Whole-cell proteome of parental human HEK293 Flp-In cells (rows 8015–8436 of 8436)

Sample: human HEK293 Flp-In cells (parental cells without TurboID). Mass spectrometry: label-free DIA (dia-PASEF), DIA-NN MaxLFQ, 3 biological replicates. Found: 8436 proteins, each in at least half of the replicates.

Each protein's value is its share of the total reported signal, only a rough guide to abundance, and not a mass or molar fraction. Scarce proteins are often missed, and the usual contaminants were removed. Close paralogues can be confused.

8015. IFNAR1	4 ppm
8016. PADI2	4 ppm
8017. ZNF189	4 ppm
8018. SLX4IP	4 ppm
8019. ULBP3	4 ppm
8020. PLEKHG4	4 ppm
8021. ZNF180	4 ppm
8022. SMURF2	4 ppm
8023. VCPKMT	4 ppm
8024. AFF3	3.9 ppm
8025. LTO1	3.9 ppm
8026. TMEM163	3.9 ppm
8027. ZNF653	3.9 ppm
8028. SIX5	3.9 ppm
8029. EN2	3.9 ppm
8030. TGDS	3.9 ppm
8031. TCF19	3.9 ppm
8032. SLC38A9	3.9 ppm
8033. PGPEP1	3.9 ppm
8034. TCF4	3.9 ppm
8035. RADIL	3.9 ppm
8036. B4GALT4	3.9 ppm
8037. CCNG1	3.9 ppm
8038. FAM171A2	3.8 ppm
8039. TRAF5	3.8 ppm
8040. HOXC10	3.8 ppm
8041. KIF18A	3.8 ppm
8042. TADA2A	3.8 ppm
8043. PRXL2C	3.8 ppm
8044. ZNF668	3.8 ppm, found in 2 of 3
8045. APBA3	3.8 ppm
8046. COX10	3.8 ppm
8047. ZCCHC12	3.8 ppm, found in 2 of 3
8048. AZI2	3.8 ppm
8049. BAHD1	3.8 ppm
8050. UNC5B	3.8 ppm
8051. GLMP	3.8 ppm
8052. COL6A2	3.8 ppm
8053. GALNT4	3.8 ppm
8054. TMEM132E	3.7 ppm
8055. SEMA4C	3.7 ppm
8056. LYST	3.7 ppm
8057. WDFY2	3.7 ppm
8058. CCNT2	3.7 ppm
8059. HMGCR	3.7 ppm
8060. GATAD1	3.7 ppm
8061. MKNK2	3.7 ppm, found in 2 of 3
8062. KCTD2	3.7 ppm
8063. PIGL	3.7 ppm
8064. PJA1	3.7 ppm
8065. UNC5C	3.7 ppm, found in 2 of 3
8066. HERPUD1	3.7 ppm
8067. CA5B	3.7 ppm
8068. SEZ6L2	3.7 ppm
8069. NDFIP1	3.7 ppm, found in 2 of 3
8070. TFCP2L1	3.7 ppm
8071. WNT5A	3.7 ppm
8072. HERPUD2	3.7 ppm
8073. TTLL5	3.7 ppm
8074. FAM199X	3.7 ppm, found in 2 of 3
8075. C6orf132	3.7 ppm
8076. UMAD1	3.7 ppm
8077. ZMYM5	3.7 ppm
8078. POLQ	3.7 ppm
8079. CENPP	3.6 ppm
8080. ZNF850	3.6 ppm
8081. USP12	3.6 ppm
8082. SEMA6A	3.6 ppm
8083. CDC42EP3	3.6 ppm
8084. PPP1R37	3.6 ppm
8085. IL17RA	3.6 ppm
8086. GUCY1A2	3.6 ppm
8087. MIER2	3.6 ppm
8088. SERPINE2	3.6 ppm
8089. SYTL5	3.6 ppm
8090. INTS6L	3.6 ppm
8091. TBX3	3.6 ppm
8092. ABHD18	3.6 ppm
8093. SLC7A6	3.6 ppm
8094. TMEM128	3.6 ppm
8095. SLC25A44	3.5 ppm
8096. ARLN	3.5 ppm
8097. SULT1C2	3.5 ppm
8098. LDHC	3.5 ppm
8099. MAPK7	3.5 ppm
8100. CYP2J2	3.5 ppm
8101. CYP2U1	3.5 ppm
8102. GRAMD4	3.5 ppm
8103. TLCD4	3.5 ppm, found in 2 of 3
8104. COP1	3.5 ppm
8105. REEP6	3.5 ppm
8106. WSB1	3.5 ppm
8107. CASP10	3.5 ppm
8108. MAN1C1	3.5 ppm
8109. CDKN3	3.5 ppm, found in 2 of 3
8110. PLCE1	3.5 ppm
8111. CFAP418	3.5 ppm
8112. KLF12	3.5 ppm
8113. NCALD	3.5 ppm
8114. BNIP3	3.5 ppm
8115. LNX2	3.5 ppm
8116. MGAT4B	3.5 ppm
8117. ATG14	3.4 ppm
8118. KDM4D	3.4 ppm
8119. MCL1	3.4 ppm
8120. EIF4E3	3.4 ppm
8121. FBXL8	3.4 ppm
8122. MVB12B	3.4 ppm
8123. GAP43	3.4 ppm
8124. MFSD8	3.4 ppm
8125. DUSP19	3.4 ppm
8126. NOTCH4	3.4 ppm, found in 2 of 3
8127. TMCO6	3.4 ppm
8128. RAB27B	3.4 ppm
8129. MMAA	3.3 ppm
8130. ANK1	3.3 ppm
8131. SCMH1	3.3 ppm
8132. ETV3	3.3 ppm
8133. ZFP82	3.3 ppm, found in 2 of 3
8134. PLD2	3.3 ppm
8135. ABCD1	3.3 ppm
8136. RAB11FIP3	3.3 ppm
8137. IRAK1BP1	3.2 ppm
8138. PACSIN1	3.2 ppm
8139. RIMKLB	3.2 ppm
8140. KCTD17	3.2 ppm
8141. RTL10	3.2 ppm, found in 2 of 3
8142. ZFPM2	3.2 ppm, found in 2 of 3
8143. ACVR1B	3.2 ppm, found in 2 of 3
8144. SARAF	3.2 ppm
8145. ANOS1	3.2 ppm, found in 2 of 3
8146. HOXC4	3.2 ppm
8147. AASDH	3.1 ppm
8148. ZNF410	3.1 ppm
8149. FOXD2	3.1 ppm
8150. RAD51D	3.1 ppm
8151. F13A1	3.1 ppm, found in 2 of 3
8152. PCNX3	3.1 ppm
8153. PIGQ	3.1 ppm
8154. CCSAP	3.1 ppm
8155. TIGD2	3.1 ppm
8156. SMOC1	3.1 ppm, found in 2 of 3
8157. TLX3	3.1 ppm
8158. ACTA2	3.1 ppm, found in 2 of 3
8159. LPIN2	3.1 ppm
8160. TOB2	3.1 ppm
8161. ARHGAP32	3.1 ppm
8162. PMAIP1	3.1 ppm
8163. ZBTB18	3.1 ppm
8164. ZMAT5	3.1 ppm
8165. ZDHHC12	3 ppm
8166. RASEF	3 ppm
8167. FRRS1	3 ppm
8168. SLC25A28	3 ppm
8169. SLC25A26	3 ppm
8170. CD302	3 ppm
8171. DENND5A	3 ppm
8172. SSBP4	3 ppm, found in 2 of 3
8173. RHOU	3 ppm
8174. ZNF331	3 ppm, found in 2 of 3
8175. ZNF317	3 ppm
8176. RGL2	3 ppm
8177. GRTP1	3 ppm, found in 2 of 3
8178. ZNF845	3 ppm
8179. ANTKMT	3 ppm
8180. ABHD5	2.9 ppm
8181. ZNF569	2.9 ppm
8182. RPS6KC1	2.9 ppm
8183. ZNF646	2.9 ppm
8184. OSBPL7	2.9 ppm
8185. DHRSX	2.9 ppm
8186. NQO1	2.9 ppm
8187. ARMC7	2.9 ppm, found in 2 of 3
8188. ARHGEF17	2.9 ppm
8189. PTX3	2.9 ppm
8190. JRKL	2.9 ppm
8191. FANCM	2.9 ppm
8192. TM2D3	2.9 ppm
8193. METAP1D	2.9 ppm
8194. NGEF	2.9 ppm
8195. ZNF358	2.8 ppm
8196. ZC3H3	2.8 ppm
8197. TAF4B	2.8 ppm
8198. PPP1R3F	2.8 ppm
8199. ZSWIM6	2.8 ppm
8200. KATNIP	2.8 ppm
8201. SSH2	2.8 ppm
8202. NFE2L1	2.8 ppm
8203. FZR1	2.8 ppm
8204. ZNF589	2.8 ppm, found in 2 of 3
8205. ZSWIM9	2.8 ppm
8206. NHLRC3	2.8 ppm
8207. FANCB	2.8 ppm
8208. TBX2	2.8 ppm
8209. SENP7	2.7 ppm
8210. SH3RF3	2.7 ppm
8211. ACSL6	2.7 ppm
8212. OSER1	2.7 ppm
8213. BORA	2.7 ppm
8214. AEN	2.7 ppm
8215. ACAP3	2.7 ppm
8216. MNT	2.7 ppm, found in 2 of 3
8217. TTC32	2.7 ppm
8218. NAB1	2.7 ppm
8219. LETM2	2.7 ppm
8220. NETO2	2.7 ppm
8221. ZSWIM3	2.7 ppm, found in 2 of 3
8222. CYP7B1	2.7 ppm
8223. FAM117A	2.7 ppm
8224. JADE2	2.7 ppm
8225. APOBEC3B	2.6 ppm, found in 2 of 3
8226. ZNF142	2.6 ppm
8227. ZYG11A	2.6 ppm
8228. HOMER3	2.6 ppm
8229. ATXN7L3	2.6 ppm
8230. SPRY4	2.6 ppm
8231. TMEM35B	2.6 ppm, found in 2 of 3
8232. IMMP2L	2.6 ppm
8233. LAMA1	2.6 ppm
8234. SIRT7	2.6 ppm
8235. ANKRD13D	2.6 ppm
8236. REV1	2.6 ppm
8237. RFESD	2.6 ppm
8238. ATXN7L2	2.6 ppm
8239. ZNF584	2.6 ppm, found in 2 of 3
8240. ZNF747	2.6 ppm, found in 2 of 3
8241. MMP24OS	2.6 ppm
8242. DOCK3	2.6 ppm
8243. DEPDC5	2.6 ppm
8244. OPHN1	2.5 ppm
8245. NLK	2.5 ppm
8246. ZC3H12C	2.5 ppm
8247. TPST1	2.5 ppm
8248. POSTN	2.5 ppm
8249. ODC1	2.5 ppm
8250. SMPD2	2.5 ppm
8251. MICB	2.5 ppm
8252. ZNF544	2.5 ppm, found in 2 of 3
8253. RINL	2.5 ppm
8254. GATA3	2.5 ppm
8255. FAAP100	2.5 ppm
8256. BMPR2	2.4 ppm
8257. SLC41A3	2.4 ppm
8258. CNTRL	2.4 ppm, found in 2 of 3
8259. INVS	2.4 ppm
8260. MIGA2	2.4 ppm
8261. ZBTB14	2.4 ppm
8262. MREG	2.4 ppm, found in 2 of 3
8263. ZBTB34	2.4 ppm
8264. LGR5	2.4 ppm
8265. GXYLT2	2.4 ppm
8266. NID2	2.4 ppm
8267. CCND1	2.4 ppm, found in 2 of 3
8268. MAGED4	2.4 ppm
8269. SELENOM	2.4 ppm
8270. ELL2	2.4 ppm
8271. ST7	2.3 ppm
8272. CLOCK	2.3 ppm, found in 2 of 3
8273. PAQR4	2.3 ppm
8274. SLC38A7	2.3 ppm, found in 2 of 3
8275. ZNF875	2.3 ppm
8276. SAMD8	2.3 ppm, found in 2 of 3
8277. KCTD20	2.3 ppm
8278. TMEM164	2.3 ppm, found in 2 of 3
8279. GGACT	2.3 ppm, found in 2 of 3
8280. SNRNP25	2.3 ppm, found in 2 of 3
8281. UVSSA	2.3 ppm
8282. ZNF268	2.3 ppm
8283. LRIG3	2.3 ppm
8284. GPRIN3	2.3 ppm
8285. DCLRE1A	2.3 ppm
8286. TPCN1	2.2 ppm
8287. SNAPC5	2.2 ppm
8288. CR2	2.2 ppm
8289. NPHP1	2.2 ppm, found in 2 of 3
8290. PLEKHM3	2.2 ppm
8291. LOX	2.2 ppm
8292. SLC19A2	2.2 ppm, found in 2 of 3
8293. FOXO4	2.2 ppm
8294. NUDT14	2.2 ppm, found in 2 of 3
8295. HACD1	2.2 ppm, found in 2 of 3
8296. TNFAIP3	2.2 ppm
8297. FGD6	2.2 ppm
8298. ZNF260	2.1 ppm, found in 2 of 3
8299. PHYHD1	2.1 ppm, found in 2 of 3
8300. BCAR3	2.1 ppm, found in 2 of 3
8301. FUZ	2.1 ppm, found in 2 of 3
8302. DCLK2	2.1 ppm
8303. SLF1	2.1 ppm
8304. THAP10	2.1 ppm
8305. SIAE	2.1 ppm, found in 2 of 3
8306. TPGS2	2.1 ppm
8307. BACE2	2 ppm
8308. CCDC90B	2 ppm, found in 2 of 3
8309. NICOL1	2 ppm, found in 2 of 3
8310. TMEM62	2 ppm
8311. CLCN6	2 ppm
8312. SKIL	2 ppm
8313. TEX9	2 ppm
8314. B4GALT3	2 ppm
8315. IFI16	2 ppm
8316. CHKB	2 ppm
8317. FHIP1A	1.9 ppm
8318. CLEC3B	1.9 ppm, found in 2 of 3
8319. SGCE	1.9 ppm, found in 2 of 3
8320. DRAM2	1.9 ppm
8321. C19orf44	1.9 ppm
8322. NUDT7	1.9 ppm
8323. ZNF184	1.9 ppm
8324. TBC1D19	1.9 ppm
8325. ASH1L	1.9 ppm
8326. POMT2	1.8 ppm
8327. RHPN2	1.8 ppm, found in 2 of 3
8328. KLHL23	1.8 ppm, found in 2 of 3
8329. ZBTB3	1.8 ppm, found in 2 of 3
8330. SHROOM1	1.8 ppm
8331. SFR1	1.8 ppm, found in 2 of 3
8332. DGKQ	1.8 ppm, found in 2 of 3
8333. PDIK1L	1.8 ppm, found in 2 of 3
8334. PKLR	1.8 ppm, found in 2 of 3
8335. RFFL	1.7 ppm
8336. FAM200A	1.7 ppm, found in 2 of 3
8337. SERPINB8	1.7 ppm, found in 2 of 3
8338. ZNF3	1.7 ppm
8339. VCAN	1.7 ppm, found in 2 of 3
8340. KCNQ5	1.7 ppm
8341. ALKBH7	1.7 ppm
8342. FAM110A	1.7 ppm, found in 2 of 3
8343. HLA-F	1.7 ppm
8344. TTC39B	1.7 ppm, found in 2 of 3
8345. ARAP2	1.7 ppm
8346. UBASH3B	1.7 ppm, found in 2 of 3
8347. B4GALNT3	1.7 ppm
8348. STX11	1.7 ppm
8349. STEAP1	1.6 ppm, found in 2 of 3
8350. ZNF780A	1.6 ppm
8351. BAHCC1	1.6 ppm
8352. ADGRG6	1.6 ppm, found in 2 of 3
8353. INTU	1.6 ppm
8354. E4F1	1.6 ppm, found in 2 of 3
8355. GPC6	1.6 ppm, found in 2 of 3
8356. ZNF567	1.6 ppm
8357. RBM48	1.6 ppm
8358. NDST2	1.6 ppm
8359. TCTN1	1.6 ppm, found in 2 of 3
8360. ZFPM1	1.6 ppm
8361. RGPD5	1.6 ppm, found in 2 of 3
8362. ZNF16	1.6 ppm
8363. CCNE2	1.6 ppm, found in 2 of 3
8364. CCDC66	1.5 ppm
8365. ILDR2	1.5 ppm
8366. CERK	1.5 ppm
8367. PPDPF	1.5 ppm
8368. KAT2B	1.5 ppm, found in 2 of 3
8369. SIDT2	1.5 ppm
8370. PKIA	1.5 ppm
8371. HDAC5	1.5 ppm, found in 2 of 3
8372. MYORG	1.5 ppm, found in 2 of 3
8373. TAF11	1.5 ppm, found in 2 of 3
8374. TAF13	1.5 ppm, found in 2 of 3
8375. ANTXR2	1.5 ppm, found in 2 of 3
8376. COL4A6	1.4 ppm, found in 2 of 3
8377. TIGD1	1.4 ppm, found in 2 of 3
8378. TCTN2	1.4 ppm, found in 2 of 3
8379. CRYBG1	1.4 ppm
8380. SLC35A1	1.4 ppm
8381. DOCK8	1.4 ppm
8382. KIFC3	1.4 ppm
8383. TASP1	1.4 ppm
8384. ZNF606	1.3 ppm, found in 2 of 3
8385. USP31	1.3 ppm, found in 2 of 3
8386. ADGRA3	1.3 ppm
8387. FAN1	1.3 ppm
8388. S100PBP	1.3 ppm
8389. BICRAL	1.3 ppm, found in 2 of 3
8390. ZNF28	1.3 ppm, found in 2 of 3
8391. CEP164	1.3 ppm
8392. FASTK	1.3 ppm
8393. ENTPD7	1.3 ppm, found in 2 of 3
8394. TRIM44	1.2 ppm, found in 2 of 3
8395. PSTK	1.2 ppm
8396. KLF5	1.2 ppm
8397. ZRANB1	1.2 ppm
8398. SP9	1.2 ppm, found in 2 of 3
8399. SPIDR	1.1 ppm
8400. CNRIP1	1.1 ppm, found in 2 of 3
8401. SPRY2	1.1 ppm, found in 2 of 3
8402. HIVEP1	1.1 ppm
8403. ZNF865	1.1 ppm, found in 2 of 3
8404. WIPI1	1.1 ppm
8405. JAG2	1.1 ppm
8406. WDR90	1.1 ppm, found in 2 of 3
8407. RNF4	1.1 ppm, found in 2 of 3
8408. SP4	1.1 ppm, found in 2 of 3
8409. TLCD1	1.1 ppm, found in 2 of 3
8410. TXNRD3	1.1 ppm
8411. DUSP16	1 ppm, found in 2 of 3
8412. ID1	1 ppm, found in 2 of 3
8413. DNAL4	1 ppm, found in 2 of 3
8414. SERPINI1	1 ppm, found in 2 of 3
8415. MCOLN2	0.93 ppm, found in 2 of 3
8416. USP45	0.93 ppm, found in 2 of 3
8417. ZNF512B	0.9 ppm, found in 2 of 3
8418. LYRM1	0.88 ppm, found in 2 of 3
8419. YIPF1	0.87 ppm
8420. STK40	0.87 ppm, found in 2 of 3
8421. FEM1C	0.86 ppm, found in 2 of 3
8422. ZNF275	0.82 ppm, found in 2 of 3
8423. RNF13	0.81 ppm, found in 2 of 3
8424. ADCK1	0.8 ppm, found in 2 of 3
8425. CARD6	0.8 ppm
8426. ZNF620	0.79 ppm, found in 2 of 3
8427. SMPDL3A	0.79 ppm, found in 2 of 3
8428. ZBTB17	0.79 ppm, found in 2 of 3
8429. TGIF2	0.76 ppm, found in 2 of 3
8430. LY6G6D	0.73 ppm, found in 2 of 3
8431. SLC25A39	0.72 ppm, found in 2 of 3
8432. CHSY3	0.71 ppm, found in 2 of 3
8433. TET2	0.63 ppm, found in 2 of 3
8434. SIRPA	0.59 ppm
8435. HMGXB3	0.58 ppm, found in 2 of 3
8436. SLC9A7	0.42 ppm, found in 2 of 3